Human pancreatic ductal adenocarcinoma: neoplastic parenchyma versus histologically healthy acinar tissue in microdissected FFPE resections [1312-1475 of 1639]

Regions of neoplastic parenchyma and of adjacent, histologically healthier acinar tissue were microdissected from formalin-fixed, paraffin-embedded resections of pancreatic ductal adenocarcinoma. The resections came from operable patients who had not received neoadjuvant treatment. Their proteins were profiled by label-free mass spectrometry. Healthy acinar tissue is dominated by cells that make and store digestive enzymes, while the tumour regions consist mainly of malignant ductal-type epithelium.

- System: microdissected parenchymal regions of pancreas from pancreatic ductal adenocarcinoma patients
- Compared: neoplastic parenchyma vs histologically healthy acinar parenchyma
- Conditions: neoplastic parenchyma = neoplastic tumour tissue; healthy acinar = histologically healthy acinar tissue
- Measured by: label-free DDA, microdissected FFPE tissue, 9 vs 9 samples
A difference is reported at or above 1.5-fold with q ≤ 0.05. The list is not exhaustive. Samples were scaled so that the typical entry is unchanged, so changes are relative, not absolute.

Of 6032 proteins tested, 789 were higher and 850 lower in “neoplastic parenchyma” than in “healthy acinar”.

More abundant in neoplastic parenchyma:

| symbol | accession | description | fold change | replicates agreeing | q |
| --- | --- | --- | --- | --- | --- |
| DFFA | O00273 | DNA fragmentation factor subunit alpha | 1.8-fold | 9/9 | 0.009 |
| IRF6 | O14896 | Interferon regulatory factor 6 | 1.8-fold | 9/9 | 0.02 |
| ALDOC | P09972 | Fructose-bisphosphate aldolase C | 1.8-fold | 9/9 | 0.001 |
| DST | Q03001 | Dystonin | 1.8-fold | 9/9 | 0.01 |
| BRIX1 | Q8TDN6 | Ribosome biogenesis protein BRX1 homolog | 1.8-fold | 9/9 | 0.003 |
| LAMA3 | Q16787 | Laminin subunit alpha-3 | 1.8-fold | 9/9 | 0.007 |
| AHNAK | Q09666 | Neuroblast differentiation-associated protein AHNAK | 1.8-fold | 9/9 | 0.005 |
| C1R | P00736 | Complement C1r subcomponent | 1.8-fold | 9/9 | 0.02 |
| RANBP1 | P43487 | Ran-specific GTPase-activating protein | 1.8-fold | 7/9 | 0.05 |
| LMNA | P02545 | Prelamin-A/C | 1.8-fold | 9/9 | 0.0005 |
| ABRACL | Q9P1F3 | Costars family protein ABRACL | 1.8-fold | 8/8 | 0.01 |
| ORC5 | O43913 | Origin recognition complex subunit 5 | 1.8-fold | 8/8 | 0.01 |
| VPS28 | Q9UK41 | Vacuolar protein sorting-associated protein 28 homolog | 1.8-fold | 9/9 | 0.003 |
| CASP7 | P55210 | Caspase-7 | 1.8-fold | 9/9 | 0.03 |
| YWHAB | P31946 | 14-3-3 protein beta/alpha | 1.7-fold | 9/9 | 0.006 |
| SGPL1 | O95470 | Sphingosine-1-phosphate lyase 1 | 1.7-fold | 8/9 | 0.02 |
| PPP2R5D | Q14738 | Serine/threonine-protein phosphatase 2A 56 kDa regulatory subunit delta isoform | 1.7-fold | 8/9 | 0.04 |
| NPTN | Q9Y639 | Neuroplastin | 1.7-fold | 9/9 | 0.006 |
| USP24 | Q9UPU5 | Ubiquitin carboxyl-terminal hydrolase 24 | 1.7-fold | 9/9 | 0.002 |
| TSFM | P43897 | Elongation factor Ts, mitochondrial | 1.7-fold | 8/9 | 0.04 |
| PML | P29590 | Protein PML | 1.7-fold | 8/9 | 0.004 |
| SCP2 | P22307 | Sterol carrier protein 2 | 1.7-fold | 9/9 | 7e-05 |
| GSTP1 | P09211 | Glutathione S-transferase P | 1.7-fold | 9/9 | 0.0008 |
| HNRNPLL | Q8WVV9 | Heterogeneous nuclear ribonucleoprotein L-like | 1.7-fold | 8/9 | 0.01 |
| RAB3GAP2 | Q9H2M9 | Rab3 GTPase-activating protein non-catalytic subunit | 1.7-fold | 9/9 | 0.01 |
| PXN | P49023 | Paxillin | 1.7-fold | 8/9 | 0.05 |
| OAS3 | Q9Y6K5 | 2'-5'-oligoadenylate synthase 3 | 1.7-fold | 9/9 | 0.04 |
| PROS1 | P07225 | Vitamin K-dependent protein S | 1.7-fold | 9/9 | 0.01 |
| SH3GLB1 | Q9Y371 | Endophilin-B1 | 1.7-fold | 9/9 | 0.0006 |
| AKAP13 | Q12802 | A-kinase anchor protein 13 | 1.7-fold | 8/9 | 0.01 |
| PARP4 | Q9UKK3 | Protein mono-ADP-ribosyltransferase PARP4 | 1.7-fold | 9/9 | 0.004 |
| KIAA1217 | Q5T5P2 | Sickle tail protein homolog | 1.7-fold | 9/9 | 0.003 |
| SEC23A | Q15436 | Protein transport protein Sec23A | 1.7-fold | 9/9 | 0.002 |
| RHEB | Q15382 | GTP-binding protein Rheb | 1.7-fold | 9/9 | 0.01 |
| TRIP10 | Q15642 | Cdc42-interacting protein 4 | 1.7-fold | 8/9 | 0.006 |
| TAOK3 | Q9H2K8 | Serine/threonine-protein kinase TAO3 | 1.7-fold | 9/9 | 0.004 |
| ARL8A | Q96BM9 | ADP-ribosylation factor-like protein 8A | 1.7-fold | 9/9 | 0.03 |
| GLG1 | Q92896 | Golgi apparatus protein 1 | 1.7-fold | 9/9 | 0.003 |
| WDR44 | Q5JSH3 | WD repeat-containing protein 44 | 1.7-fold | 9/9 | 0.008 |
| LRRC57 | Q8N9N7 | Leucine-rich repeat-containing protein 57 | 1.7-fold | 9/9 | 0.02 |
| PDP1 | Q9P0J1 | [Pyruvate dehydrogenase [acetyl-transferring]]-phosphatase 1, mitochondrial | 1.7-fold | 8/9 | 0.01 |
| WDR1 | O75083 | WD repeat-containing protein 1 | 1.7-fold | 9/9 | 0.002 |
| FLOT2 | Q14254 | Flotillin-2 | 1.7-fold | 9/9 | 0.007 |
| LPGAT1 | Q92604 | Acyl-CoA:lysophosphatidylglycerol acyltransferase 1 | 1.7-fold | 8/9 | 0.02 |
| ELOB | Q15370 | Elongin-B | 1.7-fold | 9/9 | 0.003 |
| HGH1 | Q9BTY7 | Protein HGH1 homolog | 1.7-fold | 8/8 | 0.04 |
| ANKS1A | Q92625 | Ankyrin repeat and SAM domain-containing protein 1A | 1.7-fold | 9/9 | 0.03 |
| DNAJB1 | P25685 | DnaJ homolog subfamily B member 1 | 1.7-fold | 8/9 | 0.002 |
| DIAPH1 | O60610 | Protein diaphanous homolog 1 | 1.7-fold | 9/9 | 0.001 |
| CKM | P06732 | Creatine kinase M-type | 1.7-fold | 9/9 | 0.04 |
| TC2N | Q8N9U0 | Tandem C2 domains nuclear protein | 1.7-fold | 9/9 | 0.02 |
| SPTLC2 | O15270 | Serine palmitoyltransferase 2 | 1.7-fold | 9/9 | 0.005 |
| PDLIM7 | Q9NR12 | PDZ and LIM domain protein 7 | 1.7-fold | 9/9 | 0.0009 |
| NAE1 | Q13564 | NEDD8-activating enzyme E1 regulatory subunit | 1.7-fold | 8/9 | 0.02 |
| SNX12 | Q9UMY4 | Sorting nexin-12 | 1.7-fold | 9/9 | 0.001 |
| GLRX3 | O76003 | Glutaredoxin-3 | 1.7-fold | 9/9 | 0.006 |
| VWA5A | O00534 | von Willebrand factor A domain-containing protein 5A | 1.7-fold | 9/9 | 0.004 |
| DIAPH2 | O60879 | Protein diaphanous homolog 2 | 1.7-fold | 8/9 | 0.03 |
| CAP1 | Q01518 | Adenylyl cyclase-associated protein 1 | 1.7-fold | 8/9 | 0.01 |
| PAK2 | Q13177 | Serine/threonine-protein kinase PAK 2 | 1.7-fold | 9/9 | 0.006 |
| PEA15 | Q15121 | Astrocytic phosphoprotein PEA-15 | 1.7-fold | 8/9 | 0.02 |
| ADD3 | Q9UEY8 | Gamma-adducin | 1.7-fold | 8/9 | 0.005 |
| PKN2 | Q16513 | Serine/threonine-protein kinase N2 | 1.7-fold | 9/9 | 0.05 |
| TST | Q16762 | Thiosulfate sulfurtransferase | 1.7-fold | 9/9 | 0.006 |
| H3C1 | P68431 | Histone H3.1 | 1.7-fold | 9/9 | 0.03 |
| ANXA3 | P12429 | Annexin A3 | 1.7-fold | 9/9 | 0.002 |
| CAST | P20810 | Calpastatin | 1.6-fold | 8/9 | 0.02 |
| HTATSF1 | O43719 | 17S U2 SnRNP complex component HTATSF1 | 1.6-fold | 9/9 | 0.05 |
| SLC12A7 | Q9Y666 | Solute carrier family 12 member 7 | 1.6-fold | 8/9 | 0.03 |
| PRPF6 | O94906 | Pre-mRNA-processing factor 6 | 1.6-fold | 8/9 | 0.005 |
| LLGL2 | Q6P1M3 | LLGL scribble cell polarity complex component 2 | 1.6-fold | 9/9 | 0.02 |
| PLIN3 | O60664 | Perilipin-3 | 1.6-fold | 8/9 | 0.005 |
| ARPC3 | O15145 | Actin-related protein 2/3 complex subunit 3 | 1.6-fold | 9/9 | 0.01 |
| PLOD1 | Q02809 | Procollagen-lysine,2-oxoglutarate 5-dioxygenase 1 | 1.6-fold | 8/9 | 0.04 |
| FLII | Q13045 | Protein flightless-1 homolog | 1.6-fold | 9/9 | 0.005 |
| TPM3 | P06753 | Tropomyosin alpha-3 chain | 1.6-fold | 9/9 | 0.003 |
| ARFGEF1 | Q9Y6D6 | Brefeldin A-inhibited guanine nucleotide-exchange protein 1 | 1.6-fold | 8/9 | 0.03 |
| ATP2B4 | P23634 | Plasma membrane calcium-transporting ATPase 4 | 1.6-fold | 8/9 | 0.02 |
| ACAA1 | P09110 | 3-ketoacyl-CoA thiolase, peroxisomal | 1.6-fold | 8/9 | 0.02 |
| ACOT9 | Q9Y305 | Acyl-coenzyme A thioesterase 9, mitochondrial | 1.6-fold | 9/9 | 0.008 |
| CLINT1 | Q14677 | Clathrin interactor 1 | 1.6-fold | 9/9 | 0.01 |
| PNN | Q9H307 | Pinin | 1.6-fold | 9/9 | 0.02 |

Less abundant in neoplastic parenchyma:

| gene | accession | name | fold change | replicates agreeing | q |
| --- | --- | --- | --- | --- | --- |
| ECHDC2 | Q86YB7 | Enoyl-CoA hydratase domain-containing protein 2, mitochondrial | 1.9-fold | 9/9 | 0.002 |
| TARS1 | P26639 | Threonine--tRNA ligase 1, cytoplasmic | 1.9-fold | 9/9 | 0.0002 |
| AGA | P20933 | N(4)-(beta-N-acetylglucosaminyl)-L-asparaginase | 1.8-fold | 9/9 | 0.01 |
| TRAM1 | Q15629 | Translocating chain-associated membrane protein 1 | 1.8-fold | 9/9 | 0.009 |
| AKR1E2 | Q96JD6 | 1,5-anhydro-D-fructose reductase | 1.8-fold | 9/9 | 0.002 |
| PACS1 | Q6VY07 | Phosphofurin acidic cluster sorting protein 1 | 1.8-fold | 9/9 | 0.008 |
| LRRC47 | Q8N1G4 | Leucine-rich repeat-containing protein 47 | 1.8-fold | 9/9 | 0.0004 |
| NDUFA11 | Q86Y39 | NADH dehydrogenase [ubiquinone] 1 alpha subcomplex subunit 11 | 1.8-fold | 9/9 | 0.03 |
| SPART | Q8N0X7 | Spartin | 1.8-fold | 7/8 | 0.03 |
| PDIA5 | Q14554 | Protein disulfide-isomerase A5 | 1.8-fold | 9/9 | 0.0004 |
| PRDX6 | P30041 | Peroxiredoxin-6 | 1.8-fold | 9/9 | 5e-05 |
| MYO5A | Q9Y4I1 | Unconventional myosin-Va | 1.8-fold | 9/9 | 0.005 |
| PCYOX1 | Q9UHG3 | Prenylcysteine oxidase 1 | 1.8-fold | 9/9 | 0.003 |
| ANKFY1 | Q9P2R3 | Rabankyrin-5 | 1.8-fold | 9/9 | 0.001 |
| EIF3J | O75822 | Eukaryotic translation initiation factor 3 subunit J | 1.8-fold | 9/9 | 0.006 |
| LMAN2 | Q12907 | Vesicular integral-membrane protein VIP36 | 1.8-fold | 9/9 | 0.0005 |
| COPS6 | Q7L5N1 | COP9 signalosome complex subunit 6 | 1.8-fold | 9/9 | 0.003 |
| PSMF1 | Q92530 | Proteasome inhibitor PI31 subunit | 1.8-fold | 9/9 | 0.008 |
| CPQ | Q9Y646 | Carboxypeptidase Q | 1.8-fold | 9/9 | 0.03 |
| GLS | O94925 | Glutaminase kidney isoform, mitochondrial | 1.8-fold | 8/9 | 0.02 |
| ARMCX1 | Q9P291 | Armadillo repeat-containing X-linked protein 1 | 1.8-fold | 9/9 | 0.02 |
| CCDC93 | Q567U6 | Coiled-coil domain-containing protein 93 | 1.8-fold | 9/9 | 0.002 |
| CAV1 | Q03135 | Caveolin-1 | 1.8-fold | 8/9 | 0.03 |
| IARS1 | P41252 | Isoleucine--tRNA ligase, cytoplasmic | 1.8-fold | 9/9 | 0.003 |
| PRKACA | P17612 | cAMP-dependent protein kinase catalytic subunit alpha | 1.8-fold | 9/9 | 0.003 |
| NDUFA2 | O43678 | NADH dehydrogenase [ubiquinone] 1 alpha subcomplex subunit 2 | 1.8-fold | 9/9 | 0.004 |
| NUP205 | Q92621 | Nuclear pore complex protein Nup205 | 1.8-fold | 9/9 | 0.002 |
| WARS1 | P23381 | Tryptophan--tRNA ligase, cytoplasmic | 1.8-fold | 8/9 | 0.01 |
| SRP72 | O76094 | Signal recognition particle subunit SRP72 | 1.8-fold | 9/9 | 0.006 |
| LMOD1 | P29536 | Leiomodin-1 | 1.8-fold | 9/9 | 0.01 |
| MMAB | Q96EY8 | Corrinoid adenosyltransferase MMAB | 1.8-fold | 8/9 | 0.04 |
| DDX1 | Q92499 | ATP-dependent RNA helicase DDX1 | 1.8-fold | 9/9 | 9e-05 |
| ACLY | P53396 | ATP-citrate synthase | 1.8-fold | 8/9 | 0.003 |
| MDP1 | Q86V88 | Magnesium-dependent phosphatase 1 | 1.8-fold | 8/8 | 0.04 |
| A2M | P01023 | Alpha-2-macroglobulin | 1.8-fold | 8/9 | 0.009 |
| PFN2 | P35080 | Profilin-2 | 1.8-fold | 8/9 | 0.05 |
| RPS18 | P62269 | Small ribosomal subunit protein uS13 | 1.8-fold | 9/9 | 0.0004 |
| EIF3G | O75821 | Eukaryotic translation initiation factor 3 subunit G | 1.8-fold | 8/9 | 0.01 |
| RPL8 | P62917 | Large ribosomal subunit protein uL2 | 1.8-fold | 9/9 | 0.02 |
| ARFGAP3 | Q9NP61 | ADP-ribosylation factor GTPase-activating protein 3 | 1.8-fold | 8/9 | 0.03 |
| GALNT3 | Q14435 | Polypeptide N-acetylgalactosaminyltransferase 3 | 1.8-fold | 9/9 | 0.005 |
| PEPD | P12955 | Xaa-Pro dipeptidase | 1.8-fold | 8/9 | 0.008 |
| NAXD | Q8IW45 | ATP-dependent (S)-NAD(P)H-hydrate dehydratase | 1.8-fold | 9/9 | 0.02 |
| FARSA | Q9Y285 | Phenylalanine--tRNA ligase alpha subunit | 1.8-fold | 9/9 | 0.009 |
| C4BPB | P20851 | C4b-binding protein beta chain | 1.7-fold | 8/9 | 0.04 |
| PSMD14 | O00487 | 26S proteasome non-ATPase regulatory subunit 14 | 1.7-fold | 9/9 | 0.01 |
| DBT | P11182 | Lipoamide acyltransferase component of branched-chain alpha-keto acid dehydrogenase complex, mitochondrial | 1.7-fold | 8/9 | 0.004 |
| EIF2B2 | P49770 | Translation initiation factor eIF2B subunit beta | 1.7-fold | 8/9 | 0.02 |
| GGA2 | Q9UJY4 | ADP-ribosylation factor-binding protein GGA2 | 1.7-fold | 8/9 | 0.03 |
| ALDH18A1 | P54886 | Delta-1-pyrroline-5-carboxylate synthase | 1.7-fold | 7/9 | 0.05 |
| ITIH4 | Q14624 | Inter-alpha-trypsin inhibitor heavy chain H4 | 1.7-fold | 8/9 | 0.02 |
| ECPAS | Q5VYK3 | Proteasome adapter and scaffold protein ECM29 | 1.7-fold | 9/9 | 0.01 |
| HM13 | Q8TCT9 | Signal peptide peptidase | 1.7-fold | 8/9 | 0.02 |
| AKR1A1 | P14550 | Aldo-keto reductase family 1 member A1 | 1.7-fold | 8/9 | 0.0003 |
| NAP1L4 | Q99733 | Nucleosome assembly protein 1-like 4 | 1.7-fold | 9/9 | 0.0006 |
| GIT2 | Q14161 | ARF GTPase-activating protein GIT2 | 1.7-fold | 8/9 | 0.04 |
| LAMB2 | P55268 | Laminin subunit beta-2 | 1.7-fold | 8/9 | 0.01 |
| EIF3C | Q99613 | Eukaryotic translation initiation factor 3 subunit C | 1.7-fold | 9/9 | 0.001 |
| MPDU1 | O75352 | Mannose-P-dolichol utilization defect 1 protein | 1.7-fold | 7/8 | 0.04 |
| EEF1A1 | P68104 | Elongation factor 1-alpha 1 | 1.7-fold | 9/9 | 0.0001 |
| ITPR1 | Q14643 | Inositol 1,4,5-trisphosphate-gated calcium channel ITPR1 | 1.7-fold | 9/9 | 0.04 |
| ILK | Q13418 | Scaffold protein ILK | 1.7-fold | 8/9 | 0.03 |
| EFEMP2 | O95967 | EGF-containing fibulin-like extracellular matrix protein 2 | 1.7-fold | 7/9 | 0.04 |
| ACAA2 | P42765 | 3-ketoacyl-CoA thiolase, mitochondrial | 1.7-fold | 7/9 | 0.04 |
| HEBP1 | Q9NRV9 | Heme-binding protein 1 | 1.7-fold | 8/9 | 0.02 |
| DERA | Q9Y315 | Deoxyribose-phosphate aldolase | 1.7-fold | 9/9 | 0.01 |
| DCXR | Q7Z4W1 | L-xylulose reductase | 1.7-fold | 9/9 | 0.001 |
| C6 | P13671 | Complement component C6 | 1.7-fold | 9/9 | 0.008 |
| ALDH7A1 | P49419 | Alpha-aminoadipic semialdehyde dehydrogenase | 1.7-fold | 9/9 | 0.004 |
| CHDH | Q8NE62 | Choline dehydrogenase, mitochondrial | 1.7-fold | 8/9 | 0.01 |
| CRYL1 | Q9Y2S2 | Lambda-crystallin homolog | 1.7-fold | 8/9 | 0.01 |
| PTBP1 | P26599 | Polypyrimidine tract-binding protein 1 | 1.7-fold | 9/9 | 0.002 |
| HPX | P02790 | Hemopexin | 1.7-fold | 8/9 | 0.04 |
| CAPZB | P47756 | F-actin-capping protein subunit beta | 1.7-fold | 9/9 | 0.003 |
| NAP1L1 | P55209 | Nucleosome assembly protein 1-like 1 | 1.7-fold | 8/9 | 0.04 |
| TIMM44 | O43615 | Mitochondrial import inner membrane translocase subunit TIM44 | 1.7-fold | 7/9 | 0.03 |
| PARK7 | Q99497 | Parkinson disease protein 7 | 1.7-fold | 8/9 | 0.02 |
| EIF3K | Q9UBQ5 | Eukaryotic translation initiation factor 3 subunit K | 1.7-fold | 9/9 | 0.02 |
| TBCA | O75347 | Tubulin-specific chaperone A | 1.7-fold | 9/9 | 0.002 |
| PRKAR2A | P13861 | cAMP-dependent protein kinase type II-alpha regulatory subunit | 1.7-fold | 8/9 | 0.004 |
| EEF1E1 | O43324 | Eukaryotic translation elongation factor 1 epsilon-1 | 1.7-fold | 9/9 | 0.03 |
| UCHL5 | Q9Y5K5 | Ubiquitin carboxyl-terminal hydrolase isozyme L5 | 1.7-fold | 8/9 | 0.01 |